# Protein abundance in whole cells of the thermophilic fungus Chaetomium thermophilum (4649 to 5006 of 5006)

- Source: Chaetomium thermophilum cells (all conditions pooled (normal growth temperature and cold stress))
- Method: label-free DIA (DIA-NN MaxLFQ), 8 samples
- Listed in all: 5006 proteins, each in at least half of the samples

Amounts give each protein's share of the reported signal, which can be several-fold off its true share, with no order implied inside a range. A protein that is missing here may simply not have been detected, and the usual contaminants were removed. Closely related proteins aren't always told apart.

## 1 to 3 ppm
CTHT_0001580 (ORC6 first cyclin-like domain-containing protein); CTHT_0002340 (Carboxylesterase family protein); CTHT_0002810 (Export control protein CHS7-like protein); CTHT_0003280 (RING-type domain-containing protein); CTHT_0004140 (Putative integral membrane protein); CTHT_0005080 (4-hydroxybenzoate polyprenyltransferase, mitochondrial); CTHT_0005920 (7alpha-cephem-methoxylase P8 chain); CTHT_0006560 (Putative exchange factor).
CTHT_0007700 (protein-tyrosine-phosphatase); CTHT_0007970 (Uncharacterized protein); CTHT_0008320 (Suppressor protein spt23-like protein); CTHT_0009910 (Nitrogen permease regulator 3); CTHT_0011400 (Putative response regulator protein); CTHT_0012950 (Putative L-ascorbic acid binding protein); CTHT_0015450 (Mannosyltransferase-like protein); CTHT_0016180 (FAD-binding FR-type domain-containing protein).
CTHT_0016690 (Putative integral membrane protein); CTHT_0017180 (Uncharacterized protein); CTHT_0018320 (Cupin type-2 domain-containing protein); CTHT_0021540 (Calcium-dependent cysteine-type endopeptidase-like protein); CTHT_0022460 (Uncharacterized protein); CTHT_0023530 (Zinc finger domain-containing protein); CTHT_0025300 (Gfd2/YDR514C-like C-terminal domain-containing protein); CTHT_0025330 (Uncharacterized protein).
CTHT_0025350 (DNA topoisomerase); CTHT_0026400 (NADH-ubiquinone oxidoreductase-like protein); CTHT_0026560 (Uncharacterized protein); CTHT_0027600 (Uncharacterized protein); CTHT_0029310 (Putative acetoacetyl-CoA protein); CTHT_0029450 (Uncharacterized protein); CTHT_0030410 (Uncharacterized protein); CTHT_0030550 (Mitochondrial distribution and morphology protein).
CTHT_0031800 (Carboxylic ester hydrolase); CTHT_0033020 (Transcription factor domain-containing protein); CTHT_0035440 (Uncharacterized protein); CTHT_0035520 (Helicase-like protein); CTHT_0036070 (Putative integral membrane protein); CTHT_0036660 (Uncharacterized protein); CTHT_0036960 (Uncharacterized protein); CTHT_0037460 (VOC domain-containing protein).
CTHT_0039570 (Uncharacterized protein); CTHT_0040030 (Enoyl reductase (ER) domain-containing protein); CTHT_0042350 (Uncharacterized protein); CTHT_0044880 (Uncharacterized protein); CTHT_0045160 (AAA+ ATPase domain-containing protein); CTHT_0048160 (Uncharacterized protein); CTHT_0048520 (Uncharacterized protein); CTHT_0049220 (non-specific serine/threonine protein kinase).
CTHT_0049300 (Uncharacterized protein); CTHT_0051600 (Putative nuclear migration protein); CTHT_0053490 (Putative mitochondrial carrier family protein); CTHT_0053540 (Arrestin C-terminal-like domain-containing protein); CTHT_0054610 (Post-GPI attachment to proteins factor 3); CTHT_0054780 (Serine/threonine protein kinase-like protein); CTHT_0058650 (Glycosyl transferase CAP10 domain-containing protein); CTHT_0059460 (LIM zinc-binding domain-containing protein).
CTHT_0062140 (Telomeric single stranded DNA binding POT1/Cdc13 domain-containing protein); CTHT_0063210 (UBR-type domain-containing protein); CTHT_0063480 (Uncharacterized protein); CTHT_0063530 (Putative mitochondrial carrier protein); CTHT_0064220 (Fe2OG dioxygenase domain-containing protein); CTHT_0064930 (Myb/SANT-like domain-containing protein); CTHT_0065520 (Uncharacterized protein); CTHT_0065720 (NAD+ kinase-like protein).
CTHT_0065820 (Zinc transporter); CTHT_0065890 (Uncharacterized protein); CTHT_0070500 (Uncharacterized protein); CTHT_0070610 (RING-type domain-containing protein); CTHT_0071770 (AAA+ ATPase domain-containing protein); CTHT_0072100 (Uncharacterized protein); CTHT_0073480 (DNA repair exonuclease-like protein); CTHT_0073580 (Mitochondrial import inner membrane translocase subunit).
CTHT_0074050 (Uncharacterized protein); CTHT_0074320 (Uncharacterized protein); CTHT_0074570 (Uncharacterized protein); DAD3 (DASH complex subunit DAD3).

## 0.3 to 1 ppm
ALG14 (UDP-N-acetylglucosamine transferase subunit ALG14); cnxG (Molybdopterin synthase sulfur carrier subunit); CTHT_0002360 (Shugoshin C-terminal domain-containing protein); CTHT_0002410 (HECT-type E3 ubiquitin transferase); CTHT_0002760 (GTPase activator-like protein); CTHT_0002830 (Mitochondrial carrier protein); CTHT_0003040 (Uncharacterized protein); CTHT_0003470 (Nuclease-like protein); CTHT_0003480 (Probable endonuclease LCL3); CTHT_0003690 (SGNH hydrolase-type esterase domain-containing protein); CTHT_0003830 (Rhodopsin domain-containing protein).
CTHT_0004400 (Disintegrin and metalloproteinase domain-containing protein B); CTHT_0004760 (Uncharacterized protein); CTHT_0005090 (JmjC domain-containing protein); CTHT_0005490 (Uncharacterized protein); CTHT_0005810 (Probable transporter MCH1); CTHT_0005910 (Uncharacterized protein); CTHT_0006250 (Putative transcription factor); CTHT_0006790 (ADP-ribose 1''-phosphate phosphatase); CTHT_0007010 (Transferase-like protein); CTHT_0007290 (Nuclease-like protein); CTHT_0007710 (Uncharacterized protein).
CTHT_0007990 (C2H2-type domain-containing protein); CTHT_0008240 (CFEM domain-containing protein); CTHT_0008360 (Asl1-like glycosyl hydrolase catalytic domain-containing protein); CTHT_0009010 (WSC domain-containing protein); CTHT_0009040 (FAD/NAD(P)-binding domain-containing protein); CTHT_0009360 (C2H2-type transcription factor MSN2); CTHT_0010360 (Nephrocystin 3-like N-terminal domain-containing protein); CTHT_0011490 (Reductase-like protein); CTHT_0011980 (N-glycosylation protein EOS1); CTHT_0012310 (Palmitoyltransferase); CTHT_0012350 (FAD dependent oxidoreductase domain-containing protein).
CTHT_0012820 (Uncharacterized protein); CTHT_0012890 (Mid2 domain-containing protein); CTHT_0012910 (Uncharacterized protein); CTHT_0012980 (Phosphoinositide phospholipase C); CTHT_0013030 (DUF7728 domain-containing protein); CTHT_0013110 (2-dehydropantoate 2-reductase-like protein); CTHT_0013640 (Peptidase C14 caspase domain-containing protein); CTHT_0013850 (Protein kinase domain-containing protein); CTHT_0013860 (Putative hsp70 family protein); CTHT_0014190 (Phosphoribosylaminoimidazole-succinocarboxamide synthase); CTHT_0014770 (Arb2 domain-containing protein).
CTHT_0014840 (Short chain dehydrogenase-like protein); CTHT_0015890 (Kinetochore protein); CTHT_0015910 (Uncharacterized protein); CTHT_0017070 (2EXR domain-containing protein); CTHT_0017930 (Uncharacterized protein); CTHT_0018330 (F-box domain-containing protein); CTHT_0018750 (C2H2-type domain-containing protein); CTHT_0019400 (Uncharacterized protein); CTHT_0020310 (Carrier domain-containing protein); CTHT_0020610 (N-acetylgalactosaminide beta-1,3-galactosyltransferase); CTHT_0020770 (Uncharacterized protein).
CTHT_0020840 (L-amino-acid oxidase-like protein); CTHT_0020880 (Hemerythrin-like domain-containing protein); CTHT_0021030 (Oxidoreductase-like protein); CTHT_0021360 (SET domain-containing protein); CTHT_0021470 (Autophagy-related protein 17); CTHT_0022310 (Uncharacterized protein); CTHT_0022580 (Uncharacterized protein); CTHT_0023420 (RING-type E3 ubiquitin transferase); CTHT_0023470 (Uncharacterized protein); CTHT_0023630 (Uncharacterized protein); CTHT_0023680 (non-specific serine/threonine protein kinase).
CTHT_0024220 (Uncharacterized protein); CTHT_0024500 (Uncharacterized protein); CTHT_0025070 (Putative transcription factor); CTHT_0025890 (25S rRNA (uridine-N(3))-methyltransferase BMT5-like domain-containing protein); CTHT_0025990 (Tafazzin family protein); CTHT_0027260 (Putative heavy metal protein); CTHT_0027360 (Uncharacterized protein); CTHT_0027410 (Calpain catalytic domain-containing protein); CTHT_0027840 (Putative DNA damage protein); CTHT_0028280 (U4/U6.U5 small nuclear ribonucleoprotein 27kDa protein domain-containing protein); CTHT_0028680 (Urease accessory protein).
CTHT_0029940 (Sodium/calcium exchanger membrane region domain-containing protein); CTHT_0030480 (3-oxoacyl-[acyl-carrier-protein] reductase); CTHT_0030840 (FAD-binding FR-type domain-containing protein); CTHT_0031870 (Phosphatidyl synthase-like protein); CTHT_0032360 (Putative GTP-binding protein); CTHT_0032580 (Ion channel-like protein); CTHT_0033150 (Zn(2)-C6 fungal-type domain-containing protein); CTHT_0033560 (DUF300-domain-containing protein); CTHT_0033620 (Uncharacterized protein); CTHT_0034120 (Structural stability of L-A double-stranded RNA-containing protein); CTHT_0034210 (GPI inositol-deacylase).
CTHT_0034700 (Chloride channel protein); CTHT_0034870 (Ubiquitin-like domain-containing protein); CTHT_0035100 (Uncharacterized protein); CTHT_0035250 (F-box domain-containing protein); CTHT_0035310 (Zinc transporter); CTHT_0035630 (Uncharacterized protein); CTHT_0035650 (Phospholipase/carboxylesterase/thioesterase domain-containing protein); CTHT_0035790 (Transcription factor iiib-like protein); CTHT_0035870 (GTPase-activating protein gyp3-like protein); CTHT_0035910 (HIT domain-containing protein); CTHT_0036190 (SH3 domain-containing protein).
CTHT_0036310 (Uncharacterized protein); CTHT_0036820 (Uncharacterized protein); CTHT_0036860 (HORMA domain-containing protein); CTHT_0037360 (Integral membrane protein); CTHT_0037570 (chitinase); CTHT_0038310 (DAGKc domain-containing protein); CTHT_0038350 (Uncharacterized protein); CTHT_0038970 (Spindle pole body component); CTHT_0039530 (Aminoglycoside phosphotransferase domain-containing protein); CTHT_0039740 (Putative siderochrome-iron transporter protein); CTHT_0040090 (RING-type E3 ubiquitin transferase).
CTHT_0040280 (Nephrocystin 3-like N-terminal domain-containing protein); CTHT_0040580 (Velvet domain-containing protein); CTHT_0040660 (Hsk1-interacting molecule 1-like protein); CTHT_0041020 (Uncharacterized protein); CTHT_0041420 (glucan 1,3-beta-glucosidase); CTHT_0041970.1 (Protein-lysine N-methyltransferase EFM3); CTHT_0041980 (DUF7357 domain-containing protein); CTHT_0042320 (BTB domain-containing protein); CTHT_0042370 (Uncharacterized protein); CTHT_0043620 (Uncharacterized protein); CTHT_0043770 (Putative chromosome transmission fidelity protein).
CTHT_0044230 (HECT-type E3 ubiquitin transferase); CTHT_0044830 (Feruloyl esterase-like protein); CTHT_0045910 (AHC1-like C2H2 zinc-finger domain-containing protein); CTHT_0046590 (Uncharacterized protein); CTHT_0046780 (Major facilitator superfamily (MFS) profile domain-containing protein); CTHT_0047250 (Uncharacterized protein); CTHT_0047920 (Acetate permease A); CTHT_0048220 (Protein SQS1); CTHT_0048710 (Zinc finger domain-containing protein); CTHT_0049040 (Uncharacterized protein); CTHT_0050260 (Peptidase A1 domain-containing protein).
CTHT_0050290 (Uncharacterized protein); CTHT_0050380 (Putative nicotinamide mononucleotide transmembrane transporter protein); CTHT_0050430 (alpha-1,2-Mannosidase); CTHT_0050750 (Glucanase); CTHT_0051030 (Pentatricopeptide repeat domain-containing protein); CTHT_0051050 (Calcofluor white hypersensitive protein); CTHT_0051070 (Integral membrane bound transporter domain-containing protein); CTHT_0051650 (Membrane anchor Opy2 N-terminal domain-containing protein); CTHT_0052030 (Pentatricopeptide repeat-containing protein); CTHT_0052730 (CFEM domain-containing protein); CTHT_0052930 (Putative nickel ion binding protein).
CTHT_0052970 (Gal4-like Zn(II)2Cys6 binuclear cluster DNA-binding domain-containing protein); CTHT_0053070 (Mitochondrial thiamine pyrophosphate carrier 1); CTHT_0053320 (PPPDE domain-containing protein); CTHT_0053650 (Uncharacterized protein); CTHT_0053860 (histidine kinase); CTHT_0054090 (Transcription factor regA-like protein); CTHT_0054630 (Uncharacterized protein); CTHT_0055560 (Threonine/serine exporter-like N-terminal domain-containing protein); CTHT_0056000 (Nedd8-specific protease-like protein); CTHT_0056330 (Rab-GAP TBC domain-containing protein); CTHT_0056340 (Adipor-like receptor-like protein).
CTHT_0056800 (NAD+ kinase-like protein); CTHT_0056840 (Restriction of telomere capping protein 4); CTHT_0056920 (BTB domain-containing protein); CTHT_0057620 (ATP-dependent helicase-like protein); CTHT_0058040 (Uncharacterized protein); CTHT_0058680 (Putative FAD binding protein); CTHT_0059360 (DNA binding domain with preference for A/T rich regions-like protein); CTHT_0059430 (DUF7892 domain-containing protein); CTHT_0059610 (C2H2-type domain-containing protein); CTHT_0060090 (Carbon-carbon lyase-like protein); CTHT_0060760 (Uncharacterized protein).
CTHT_0061000 (Vezatin); CTHT_0061370 (dolichol kinase); CTHT_0061450 (3'-5' exonuclease-like protein); CTHT_0061590 (Helicase-like protein); CTHT_0063000 (Mannan endo-1,6-alpha-mannosidase); CTHT_0063840 (Fibrous sheath-interacting protein 1); CTHT_0064030 (Prion-inhibition and propagation HeLo domain-containing protein); CTHT_0064410 (Oxidoreductase-like protein); CTHT_0065160 (VOC domain-containing protein); CTHT_0065390 (Uncharacterized protein); CTHT_0065580 (Uncharacterized protein).
CTHT_0066260 (Uncharacterized protein); CTHT_0066430 (Uncharacterized protein); CTHT_0066520 (Uncharacterized protein); CTHT_0066970 (Peptidase A1 domain-containing protein); CTHT_0067390 (Trimethylguanosine synthase); CTHT_0068910 (Uncharacterized protein); CTHT_0069040 (FAD-binding PCMH-type domain-containing protein); CTHT_0069990 (Uncharacterized protein); CTHT_0070760 (SH3 domain-containing protein); CTHT_0071280 (Putative DNA repair and recombination protein); CTHT_0071700 (LDB19 N-terminal domain-containing protein).
CTHT_0071980 (Xylanolytic transcriptional activator regulatory domain-containing protein); CTHT_0072030 (5'-nucleotidase-like protein); CTHT_0072410 (Acyl-CoA thioesterase-like N-terminal HotDog domain-containing protein); CTHT_0072600 (Rhodopsin domain-containing protein); CTHT_0072770 (Putative ATP-binding cassette (ABC) transporter protein); CTHT_0074660 (Zn(2)-C6 fungal-type domain-containing protein); CTHT_0074740 (Methyltransferase type 11 domain-containing protein); CTHT_m000480 (NADH-ubiquinone oxidoreductase chain 4); SLX4 (Structure-specific endonuclease subunit SLX4).

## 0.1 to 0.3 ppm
CTHT_0001840 (Ubiquitin-like domain-containing protein); CTHT_0001870 (Uncharacterized protein); CTHT_0001900 (Endodeoxyribonuclease-like protein); CTHT_0002310 (BHLH domain-containing protein); CTHT_0003650 (Uncharacterized protein); CTHT_0005010 (SWIM-type domain-containing protein); CTHT_0006990 (Septation initiation network scaffold protein cdc11); CTHT_0011340 (Zn(2)-C6 fungal-type domain-containing protein); CTHT_0011450 (sn-1-specific diacylglycerol lipase); CTHT_0012430 (Putative cytochrome P450 protein); CTHT_0013490 (Uncharacterized protein); CTHT_0015170 (Putative nucleotide exchange protein); CTHT_0015370 (Phosphatidylinositol N-acetylglucosaminyltransferase GPI3 subunit); CTHT_0016480 (DNA replication regulator SLD2); CTHT_0017760 (FAS1 domain-containing protein); CTHT_0018060 (Uncharacterized protein); CTHT_0018660 (Uncharacterized protein); CTHT_0023710 (Mg2+ transporter protein, CorA-like/Zinc transport protein ZntB).
CTHT_0023950 (Serine-rich protein); CTHT_0024000 (Helicase-like protein); CTHT_0024280 (Putative sequence-specific DNA binding protein); CTHT_0025520 (F-box domain-containing protein); CTHT_0026850 (Putative rDNA silencing protein); CTHT_0027150 (AB hydrolase-1 domain-containing protein); CTHT_0028040 (UFSP1/2/DUB catalytic domain-containing protein); CTHT_0028240 (Uncharacterized protein); CTHT_0028260 (ASX DEUBAD domain-containing protein); CTHT_0028690 (Spindle pole body-associated protein cut12 domain-containing protein); CTHT_0029020 (Uncharacterized protein); CTHT_0029330 (alkaline phosphatase); CTHT_0030300 (F-box domain-containing protein); CTHT_0032770 (Uncharacterized protein); CTHT_0033280 (DUF221 domain-containing protein); CTHT_0034190 (Uncharacterized protein); CTHT_0035850 (BHLH domain-containing protein); CTHT_0037270 (FHA domain-containing protein).
CTHT_0037630 (SUN domain-containing protein); CTHT_0037970 (Uncharacterized protein); CTHT_0038650 (Tafazzin); CTHT_0038840 (Zn(2)-C6 fungal-type domain-containing protein); CTHT_0039790 (Short-chain dehydrogenase/reductase 3); CTHT_0042210 (Uncharacterized protein); CTHT_0044280 (AMP-dependent synthetase/ligase domain-containing protein); CTHT_0045310 (DUF159-domain-containing protein); CTHT_0045730 (Indoleamine 2,3-dioxygenase-like protein); CTHT_0046310 (Uncharacterized protein); CTHT_0046800 (F-box domain-containing protein); CTHT_0051280 (Uncharacterized protein); CTHT_0052640 (AN1-type domain-containing protein); CTHT_0052910 (Protection of telomeres protein 1); CTHT_0058390 (Protein PNG1); CTHT_0059170 (F-box domain-containing protein); CTHT_0059620 (ATP-dependent DNA helicase); CTHT_0060620 (D-amino-acid oxidase-like protein).
CTHT_0061550 (Uncharacterized protein); CTHT_0062360 (Helicase-like protein); CTHT_0065940 (Sterol regulatory element-binding protein cleavage-activating protein); CTHT_0067420 (Gal4-like Zn(II)2Cys6 binuclear cluster DNA-binding domain-containing protein); CTHT_0068180 (Uncharacterized protein); CTHT_0069260 (ATPase-like protein); CTHT_0069320 (N-acetylgalactosaminide beta-1,3-galactosyltransferase); CTHT_0072230 (Methyltransferase-like protein); CTHT_0072430 (Oxo-4-hydroxy-4-carboxy-5-ureidoimidazoline decarboxylase domain-containing protein); CTHT_0072840 (Uncharacterized protein); CTHT_0073210 (Phospholipase C-like protein); CTHT_0073590 (STB6-like N-terminal domain-containing protein); CTHT_0073670 (Serine/threonine protein kinase-like protein); SUZ12 (Polycomb protein SUZ12).

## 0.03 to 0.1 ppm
CTHT_0003240 (Borealin N-terminal domain-containing protein); CTHT_0005140 (RNA polymerase II holoenzyme cyclin-like subunit); CTHT_0019750 (Nephrocystin 3-like N-terminal domain-containing protein); CTHT_0023690 (Putative amino acid transporter protein); CTHT_0026120 (PHD and RING finger domain-containing protein); CTHT_0026820 (Uncharacterized protein); CTHT_0032530 (Dicer-like protein 1); CTHT_0034000 (Polyphosphoinositide phosphatase-like protein); CTHT_0038550 (Mannan endo-1,6-alpha-mannosidase); CTHT_0045410 (FAR1 domain-containing protein); CTHT_0047600 (PNPLA domain-containing protein); CTHT_0055950 (Uncharacterized protein); CTHT_0058310 (Uncharacterized protein); CTHT_0061100 (Putative transcription factor); CTHT_0063330 (F-box domain-containing protein).

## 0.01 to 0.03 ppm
CTHT_0008300 (Uncharacterized protein); CTHT_0056550 (Cep57 centrosome microtubule-binding domain-containing protein); CTHT_0061080 (DUF1765-domain-containing protein).